# prfB (Peptide chain release factor 2), Proteus mirabilis [B4F0M7]

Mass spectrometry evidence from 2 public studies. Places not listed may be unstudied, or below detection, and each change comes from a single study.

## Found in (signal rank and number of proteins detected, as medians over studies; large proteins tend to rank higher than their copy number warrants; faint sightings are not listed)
cultured cells; rank 330 of 1700 (1 study)
biofilm (Proteus mirabilis with Escherichia coli with Enterococcus faecalis); rank 1500 of 5700 (1 study)
biofilm (Proteus mirabilis with Enterococcus faecalis); rank 1400 of 5000 (1 study)
biofilm (Proteus mirabilis with Escherichia coli); rank 1500 of 5300 (1 study)